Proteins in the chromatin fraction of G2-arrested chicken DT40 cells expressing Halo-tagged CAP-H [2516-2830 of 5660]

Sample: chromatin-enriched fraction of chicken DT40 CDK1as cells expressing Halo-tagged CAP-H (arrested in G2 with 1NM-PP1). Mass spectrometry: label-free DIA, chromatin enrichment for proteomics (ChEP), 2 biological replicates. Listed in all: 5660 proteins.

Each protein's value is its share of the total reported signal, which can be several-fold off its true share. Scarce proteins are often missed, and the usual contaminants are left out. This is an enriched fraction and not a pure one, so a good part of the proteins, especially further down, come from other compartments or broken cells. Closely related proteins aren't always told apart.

- C2H2-type domain-containing protein (ZFX): 41 ppm
- Charged multivesicular body protein 5 (CHMP5): 41 ppm
- Adenylate kinase 2, mitochondrial (AK2): 41 ppm
- Cell cycle associated protein 1 (CAPRIN1): 41 ppm
- TAR (HIV-1) RNA binding protein 1 (TARBP1): 40 ppm
- Tetratricopeptide repeat domain 14 (TTC14): 40 ppm
- Tryptophan--tRNA ligase, cytoplasmic (WARS): 40 ppm
- Integrator complex subunit 15 (C7orf26): 40 ppm
- Ubiquitin family domain containing 1 (UBFD1): 40 ppm
- protein-serine/threonine phosphatase (PPM1B): 40 ppm
- Adaptin ear-binding coat-associated protein 1 (NECAP1): 40 ppm
- Interleukin-1 receptor-associated kinase-like 2 (IRAK2): 40 ppm
- Serine/threonine-protein phosphatase (PPP6C): 40 ppm
- ZFP91 zinc finger protein, atypical E3 ubiquitin ligase (ZFP91): 40 ppm
- Protein NDRG3 (LOC107057310): 40 ppm
- CAP-Gly domain-containing linker protein 1 (CLIP1): 40 ppm
- Elongator complex protein 2 (ELP2): 40 ppm
- Mothers against decapentaplegic homolog (LOC769000): 40 ppm
- Protein FAM76B (FAM76B): 40 ppm
- MSL complex subunit 1 (MSL1): 40 ppm
- NAD(P) dependent steroid dehydrogenase-like (NSDHL): 40 ppm
- Methylsterol monooxygenase 1 (MSMO1): 40 ppm
- Clathrin heavy chain (CLTCL1): 40 ppm
- Calcium-dependent secretion activator 1 (CADPS): 40 ppm
- Ral transcription factor IIIC subunit 3 (GTF3C3): 40 ppm
- NEDD8-conjugating enzyme UBE2F (UBE2F): 40 ppm
- Tyrosine--tRNA ligase (YARS): 40 ppm
- Meiosis regulator and mRNA stability factor 1 (MARF1): 40 ppm
- Baculoviral IAP repeat containing 6 (BIRC6): 40 ppm
- Nucleosome assembly protein 1 like 4 (NAP1L4): 40 ppm
- UDP-N-acetylglucosamine pyrophosphorylase 1 (UAP1): 40 ppm
- Centromere protein K (CENPK): 40 ppm
- Peroxisomal biogenesis factor 19 (LOC107049500): 40 ppm
- Myeloid leukemia factor 2 (MLF2): 40 ppm
- Vacuolar proton pump subunit B (ATP6V1B2): 40 ppm
- Zinc finger protein 76 (ZNF76): 39 ppm
- Structural maintenance of chromosomes protein (SMC1B): 39 ppm
- LSM14A, mRNA processing body assembly factor (LSM14A): 39 ppm
- Cyclic AMP-dependent transcription factor ATF-2 (ATF2): 39 ppm
- Selenide, water dikinase 1 (SEPHS1): 39 ppm
- Ribosomal RNA-processing protein 43 (EXOSC8): 39 ppm
- S-methyl-5'-thioadenosine phosphorylase (MTAP): 39 ppm
- Ribulose-phosphate 3-epimerase (RPEL1): 39 ppm
- Glutamate dehydrogenase 1, mitochondrial (GLUD2): 39 ppm
- Exoribonuclease 1 (ERI1): 39 ppm
- Tight junction-associated protein 1 domain-containing protein (TJAP1): 39 ppm
- Cyclin-H (CCNH): 39 ppm
- Magnesium transporter protein 1 (MAGT1): 39 ppm
- Polycomb complex protein BMI-1 (BMI1): 39 ppm
- [histone H3]-trimethyl-L-lysine(9) demethylase (KDM4C): 39 ppm
- Importin 8 (IPO8): 39 ppm
- TATA-box binding protein associated factor 3 (TAF3): 39 ppm
- PMS1 homolog 1, mismatch repair system component (PMS1): 39 ppm
- Inosine triphosphate pyrophosphatase (ITPA): 39 ppm
- RING-type E3 ubiquitin transferase (RAD18): 39 ppm
- Bromodomain containing 1 (BRD1): 39 ppm
- Golgin A3 (GOLGA3): 39 ppm
- Protein LLP homolog (LLPH): 39 ppm
- Transducin beta like 2 (TBL2): 39 ppm
- DNA topoisomerase I (TOP1MT): 39 ppm
- Caspase-6 (CASP6): 39 ppm
- Progesterone immunomodulatory binding factor 1 (PIBF1): 39 ppm
- Myeloid differentiation primary response protein MyD88 (MYD88): 39 ppm
- SPT7 like, STAGA complex subunit gamma (SUPT7L): 39 ppm
- RRN3 homolog, RNA polymerase I transcription factor (RRN3): 39 ppm
- Laminin subunit gamma 1 (LAMC1): 39 ppm
- WD repeat-containing protein 26 (WDR26): 39 ppm
- Protein phosphatase 6 regulatory subunit 2 (PPP6R2): 39 ppm
- Prolyl 4-hydroxylase subunit alpha-1 (P4HA1): 39 ppm
- Suppressor of tumorigenicity 7 protein-like (ST7L): 39 ppm
- Myb-related protein B (MYBL2): 39 ppm
- DCN1-like protein 1 (DCUN1D1): 39 ppm
- Mitotic deacetylase associated SANT domain protein (ELMSAN1): 39 ppm
- Interferon regulatory factor 5 (IRF5): 39 ppm
- BEN domain containing 3 (BEND3): 39 ppm
- F-box protein 21 (FBXO21): 38 ppm
- Cytoplasmic dynein 1 light intermediate chain 1 (DYNC1LI1): 38 ppm
- Transcription factor (TFDP3): 38 ppm
- 1-alkyl-2-acetylglycerophosphocholine esterase (PAFAH1B2): 38 ppm
- RCSD domain containing 1 (RCSD1): 38 ppm
- Very-long-chain (3R)-3-hydroxyacyl-CoA dehydratase (HACD3): 38 ppm
- E3 ubiquitin-protein ligase (UBR3): 38 ppm
- Inhibitor of nuclear factor kappa-B kinase subunit alpha (CHUK): 38 ppm
- Peptidyl-prolyl cis-trans isomerase (A0A8V0ZS95): 38 ppm
- ubiquitinyl hydrolase 1 (USP9Y): 38 ppm
- Lipase maturation factor (LMF2): 38 ppm
- RNA-binding region-containing protein 3 (RNPC3): 38 ppm
- F-box protein 22 (FBXO22): 38 ppm
- Serine/threonine-protein phosphatase 6 regulatory ankyrin repeat subunit C (ANKRD52): 38 ppm
- Speckle type BTB/POZ protein (SPOP): 38 ppm
- Striatin (STRN): 38 ppm
- BLOC-1-related complex subunit 5 (BORCS5): 38 ppm
- X-ray repair cross complementing 5 (XRCC5): 38 ppm
- G patch domain-containing protein 4 (GPATCH4): 38 ppm
- SOSS complex subunit B2 (NABP1): 38 ppm
- TATA-box binding protein associated factor 7 (TAF7): 38 ppm
- Checkpoint and tumor suppressor protein 2 (CHEK2): 38 ppm
- Phosphatidylinositol 5-phosphate 4-kinase type-2 alpha (PIP4K2A): 38 ppm
- Senataxin (SETX): 38 ppm
- Neutral alpha-glucosidase AB (A0A8V0X2C5): 38 ppm
- Ubiquitin conjugating enzyme E2 T (UBE2T): 38 ppm
- Periphilin 1 (PPHLN1): 38 ppm
- NCK associated protein 1 like (NCKAP1L): 38 ppm
- Vesicle trafficking 1 (VTA1): 38 ppm
- Unc-119 lipid binding chaperone B (UNC119B): 38 ppm
- Coiled-coil domain-containing protein 25 (CCDC25): 38 ppm
- COMM domain-containing protein 6 (COMMD6): 38 ppm
- Ubiquitin carboxyl-terminal hydrolase BAP1 (BAP1): 38 ppm
- Centromere protein O (CENPO): 38 ppm
- protein-tyrosine-phosphatase (PTPRC): 38 ppm
- Histone deacetylase 9 (hdac9): 38 ppm
- Signal peptidase complex subunit 3 (SPCS3): 38 ppm
- Density-regulated protein (DENR): 38 ppm
- Pre-mRNA polyadenylation factor Fip1 domain-containing protein (EPFIP1L): 38 ppm
- selenide, water dikinase (SEPHS3): 37 ppm
- DNA replication complex GINS protein PSF3 (GINS3): 37 ppm
- peptidylprolyl isomerase (FKBP3): 37 ppm
- Proline rich nuclear receptor coactivator 1 (PNRC1): 37 ppm
- SRP receptor alpha subunit (SRPRA): 37 ppm
- Leucine carboxyl methyltransferase 1 (LCMT1): 37 ppm
- PRKR-interacting protein 1 homolog (PRKRIP1): 37 ppm
- Core histone macro-H2A (H2AFY2): 37 ppm
- Ral transcription factor IIIC subunit 5 (GTF3C5): 37 ppm
- SH3 domain-binding glutamic acid-rich-like protein 3 (SH3BGRL3): 37 ppm
- Spectrin beta chain (SPTBN1): 37 ppm
- ADP ribosylation factor GTPase activating protein 1 (ARFGAP1): 37 ppm
- AP-2 complex subunit mu (AP2M1): 37 ppm
- non-specific serine/threonine protein kinase (SMG1): 37 ppm
- Ubiquitin conjugating enzyme E2 A (UBE2A): 37 ppm
- RAN binding protein 10 (RANBP10): 37 ppm
- Structure-specific endonuclease subunit SLX4 (SLX4): 37 ppm
- DET1- and DDB1-associated protein 1 (DDA1): 37 ppm
- THUMP domain containing 3 (THUMPD3): 37 ppm
- Mitogen-activated protein kinase 9 (MAPK9): 37 ppm
- Protein phosphatase 4 catalytic subunit (A0A3Q3AA92): 37 ppm
- long-chain-fatty-acid--CoA ligase (SLC27A4): 37 ppm
- DnaJ heat shock protein family (Hsp40) member C13 (DNAJC13): 37 ppm
- BH3-interacting domain death agonist (BID): 37 ppm
- phenylalanine--tRNA ligase (A0A8V0XGA7): 37 ppm
- Translin (TSN): 37 ppm
- Formin like 1 (FMNL1): 37 ppm
- dual-specificity kinase (CLK3): 37 ppm
- Cysteine--tRNA ligase, cytoplasmic (CARS1): 37 ppm
- Zinc finger protein 148 (ZNF148): 37 ppm
- Family with sequence similarity 175 member B (FAM175B): 37 ppm
- Spindlin-Z (SPINZ): 37 ppm
- ATPase family AAA domain containing 3A (ATAD3B): 37 ppm
- Neurolysin, mitochondrial (NLN): 37 ppm
- Coronin (CORO7): 37 ppm
- Phosphatidylinositol transfer protein beta isoform (PITPNB): 36 ppm
- Denticleless protein homolog (DTL): 36 ppm
- Translation initiation factor eIF-2B subunit delta (EIF2B4): 36 ppm
- C11orf54 homolog (C11orf54): 36 ppm
- Microtubule interacting and trafficking domain containing 1 (MITD1): 36 ppm
- Centromere protein H (CENPH): 36 ppm
- Muskelin 1 (MKLN1): 36 ppm
- Hyaluronan mediated motility receptor (HMMR): 36 ppm
- Aminoacyl tRNA synthetase complex interacting multifunctional protein 1 (AIMP1): 36 ppm
- RING-type E3 ubiquitin transferase (MARCH7): 36 ppm
- Coiled-coil and C2 domain containing 1A (A0A8V0XFM8): 36 ppm
- Thioredoxin related transmembrane protein 3 (TMX3): 36 ppm
- E3 ubiquitin-protein ligase MSL2 (MSL2): 36 ppm
- Mediator of RNA polymerase II transcription subunit 19 (MED19): 36 ppm
- Proteasome subunit beta (PSMB5): 36 ppm
- Ras-related protein Rab-4 (RAB4A): 36 ppm
- Hydroxysteroid 17-beta dehydrogenase 10 (HSD17B10): 36 ppm
- Cullin-5 (CUL5): 36 ppm
- Ferrochelatase, mitochondrial (FECH): 36 ppm
- Ring finger protein 216 (RNF216): 36 ppm
- Protein LSM12 (LSM12): 36 ppm
- Serum response factor-binding protein 1 (SRFBP1): 36 ppm
- Four and a half LIM domains 3 (FHL3): 36 ppm
- Phosphatidylinositol 3,4,5-trisphosphate 3-phosphatase and dual-specificity protein phosphatase PTEN (PTEN): 36 ppm
- Ras-related protein Rab-6A (RAB6A): 36 ppm
- DNA-directed RNA polymerases I, II, and III subunit RPABC5 (POLR2L): 36 ppm
- Cell division cycle 34, ubiqiutin conjugating enzyme (CDC34): 36 ppm
- XPC complex subunit, DNA damage recognition and repair factor (XPC): 36 ppm
- Aspartyl aminopeptidase (DNPEP): 36 ppm
- Sulfhydryl oxidase (QSOX2): 36 ppm
- Notch 2 (NOTCH2): 36 ppm
- NSE3 homolog, SMC5-SMC6 complex component (NSMCE3): 36 ppm
- C21orf59 homolog (C21orf59): 36 ppm
- TATA box-binding protein-associated factor RNA polymerase I subunit B (TAF1B): 36 ppm
- GON-4-like protein (GON4L): 36 ppm
- Glyoxalase domain containing 4 (GLOD4): 36 ppm
- Transcriptional adaptor 3 (TADA3): 36 ppm
- Protein FAM133 (FAM133): 36 ppm
- Dpy-30, histone methyltransferase complex regulatory subunit (DPY30): 36 ppm
- Deubiquitinase OTUD6B (OTUD6B): 36 ppm
- threonine--tRNA ligase (TARSL2): 36 ppm
- Metal transporter (CNNM4): 36 ppm
- Serine/threonine-protein phosphatase 6 regulatory subunit 3 (PPP6R3): 36 ppm
- Hepatocyte growth factor-regulated tyrosine kinase substrate (HGS): 36 ppm
- Inhibitor of growth protein 4 (ING4): 36 ppm
- Cap-specific mRNA (nucleoside-2'-O-)-methyltransferase 1 (CMTR1): 35 ppm
- Checkpoint protein (HUS1): 35 ppm
- Phosphoglucomutase 2 (PGM2): 35 ppm
- Syndecan binding protein (SDCBP): 35 ppm
- Prolactin regulatory element binding (PREB): 35 ppm
- SH3 domain-containing protein (MIA2): 35 ppm
- Charged multivesicular body protein 1a (CHMP1A): 35 ppm
- RNA 2-O ribose methyltransferase substrate binding domain-containing protein (MRM3): 35 ppm
- DNA polymerase eta (POLH): 35 ppm
- Protein LZIC (LZIC): 35 ppm
- Protein MIS12 homolog (MIS12): 35 ppm
- RNA binding protein fox-1 homolog 2 (RBFOX1): 35 ppm
- Centrosomal protein 192 (CEP192): 35 ppm
- DNA helicase (CHD6): 35 ppm
- Apoptosis inducing factor, mitochondria associated 1 (AIFM1): 35 ppm
- A-kinase anchoring protein 1 (AKAP1): 35 ppm
- Exocyst complex component 3 (EXOC3): 35 ppm
- Rap1 GTPase-GDP dissociation stimulator 1 (RAP1GDS1): 35 ppm
- SAP30 like (A0A8V0YVC0): 35 ppm
- Myosin, light chain 2, regulatory, cardiac, slow (MYL2): 35 ppm
- inorganic diphosphatase (PPA2): 35 ppm
- Gem nuclear organelle associated protein 4 (GEMIN4): 35 ppm
- Fanconi anemia group J protein homolog (BRIP1): 35 ppm
- Centromere protein L (CENPL): 35 ppm
- Importin subunit alpha-5 (KPNA1): 35 ppm
- Zinc finger CCHC-type containing 10 (ZCCHC10): 35 ppm
- Acyl-CoA binding domain containing 3 (ACBD3): 35 ppm
- Microtubule associated protein 1S (MAP1S): 35 ppm
- Mismatch repair endonuclease PMS2 (PMS2): 35 ppm
- Transcription activation suppressor (FAM208A): 35 ppm
- tRNA splicing endonuclease subunit 15 (TSEN15): 35 ppm
- Fibrosin like 1 (FBRSL1): 35 ppm
- Microcephalin 1 (MCPH1): 35 ppm
- Cytosolic iron-sulfur assembly component 2B (FAM96B): 35 ppm
- Autophagy and beclin 1 regulator 1 (AMBRA1): 34 ppm
- Phosphotransferase (GCK): 34 ppm
- Translation initiation factor eIF-2B subunit alpha (EIF2B1): 34 ppm
- Acyl-CoA dehydrogenase family member 9 (ACAD9): 34 ppm
- NBAS subunit of NRZ tethering complex (NBAS): 34 ppm
- Activating transcription factor 1 (ATF1): 34 ppm
- Caspase 8 (CASP8): 34 ppm
- Ankyrin repeat and SOCS box containing 3 (ASB3): 34 ppm
- SURP and G-patch domain containing 2 (SUGP2): 34 ppm
- N-alpha-acetyltransferase 50 (NAA50): 34 ppm
- Sulfurtransferase (MPST): 34 ppm
- poly(ADP-ribose) glycohydrolase (PARG): 34 ppm
- Ring finger protein 220 (RNF220): 34 ppm
- GATA zinc finger domain-containing protein 1 (GATAD1): 34 ppm
- High mobility group 20B (HMG20B): 34 ppm
- Zinc finger protein 143 (ZNF143): 34 ppm
- BASH/BLNK N-terminal associated protein 1 (BNAS1): 34 ppm
- Replication protein A 14 kDa subunit (RPA3): 34 ppm
- Centrosomal protein 250 (CEP250): 34 ppm
- Adenylate kinase isoenzyme 1 (AK1): 34 ppm
- ELL-associated factor 2 (EAF2): 34 ppm
- Protein kinase domain-containing protein (CAMKK2): 34 ppm
- Methylcytosine dioxygenase TET (TET3): 34 ppm
- DNA-directed RNA polymerase III subunit RPC6 (POLR3F): 34 ppm
- Large ribosomal subunit protein P1 (RPLP1): 34 ppm
- Ubiquitin carboxyl-terminal hydrolase (USP22): 34 ppm
- Charged multivesicular body protein 2a (CHMP2A): 34 ppm
- F-box protein 38 (FBXO38): 34 ppm
- Enoyl-CoA delta isomerase 2 (ECI2): 34 ppm
- Transcription factor E2-alpha (TCF3): 34 ppm
- Calcium and integrin binding family member 1 (CIB1): 34 ppm
- NF-kappa-B essential modulator (IKBKG): 34 ppm
- Mediator of RNA polymerase II transcription subunit 28 (MED28): 34 ppm
- Amidophosphoribosyltransferase (PPAT): 34 ppm
- Protein argonaute-3 (AGO3): 34 ppm
- Transcription elongation factor (TCEA2): 34 ppm
- LPS responsive beige-like anchor protein (LRBA): 34 ppm
- Vacuolar protein sorting-associated protein 16 homolog (VPS16): 34 ppm
- Mitochondrial import inner membrane translocase subunit TIM44 (TIMM44): 33 ppm
- Small ribosomal subunit protein uS5m (MRPS5): 33 ppm
- Methylcytosine dioxygenase TET (TET1): 33 ppm
- Signal recognition particle 14 kDa protein (SRP14): 33 ppm
- RALBP1 associated Eps domain containing 1 (REPS1): 33 ppm
- Pitrilysin metalloproteinase 1 (PITRM1): 33 ppm
- GATOR2 complex protein WDR59 (WDR59): 33 ppm
- Phosphorylated adapter RNA export protein (PHAX): 33 ppm
- Ring finger protein 25 (RNF25): 33 ppm
- Secernin 3 (SCRN3): 33 ppm
- Family with sequence similarity 110 member D (FAM110D): 33 ppm
- Coatomer subunit epsilon (COPE): 33 ppm
- G protein-coupled receptor kinase interacting ArfGAP 1 (GIT1): 33 ppm
- Selenoprotein F (SELENOF): 33 ppm
- Striatin interacting protein 1 (STRIP1): 33 ppm
- Endoplasmic reticulum lectin (ERLEC1): 33 ppm
- G patch domain-containing protein 11 (GPATCH11): 33 ppm
- Golgi apparatus protein 1 (GLG1): 33 ppm
- Family with sequence similarity 104 member A (FAM104A): 33 ppm
- Ubiquitin-fold modifier 1 (UFM1): 33 ppm
- Pyruvate dehyrogenase phosphatase catalytic subunit 2 (PDP2): 33 ppm
- Large ribosomal subunit protein mL45 (MRPL45): 33 ppm
- Nuclear transcription factor Y subunit gamma (NFYC): 33 ppm
- B double prime 1, subunit of RNA polymerase III transcription initiation factor IIIB (BDP1): 33 ppm
- phosphatidylinositol-4,5-bisphosphate 3-kinase (PIK3CG): 33 ppm
- Gephyrin (GPHN): 33 ppm
- Kinesin-like protein (KIF3B): 33 ppm
- WD repeat domain 90 (WDR90): 33 ppm
- General transcription factor IIH subunit 3 (GTF2H3): 33 ppm
- Highly divergent homeobox (HDX): 33 ppm
- NADH-ubiquinone oxidoreductase 75 kDa subunit, mitochondrial (NDUFS1): 33 ppm
- Histocompatibility minor 13 (HM13): 33 ppm
- Proteasome subunit alpha 2 (PSMA2): 33 ppm
- Spindle and kinetochore-associated protein 1 (LOC121108481): 33 ppm
- Sorting nexin 8 (SNX8): 33 ppm
- Histone-lysine N-methyltransferase SETD1B (SETD1B): 33 ppm
- Spartin (SPG20): 33 ppm
- Dihydroorotate dehydrogenase (quinone), mitochondrial (DHODH): 33 ppm
- Required for excision 1-B domain containing (C19orf60): 33 ppm
- NADP-retinol dehydrogenase (RDH11): 33 ppm
- E3 ubiquitin-protein ligase (UBR2): 33 ppm
- Ras-related protein Rab-27A (RAB27A): 32 ppm
- GDP-D-glucose phosphorylase 1 (A0A8V0WZD0): 32 ppm
- E3 SUMO-protein ligase NSE2 (NSMCE2): 32 ppm
- ERI1 exoribonuclease family member 3 (ERI3): 32 ppm
- Single stranded DNA binding protein 1 (SSBP1): 32 ppm
- GIT ArfGAP 2 (A0A8V0ZMJ5): 32 ppm
- RING-type E3 ubiquitin transferase (ZNF598): 32 ppm
- Methyltransferase type 11 domain-containing protein (A0A8V0XW22): 32 ppm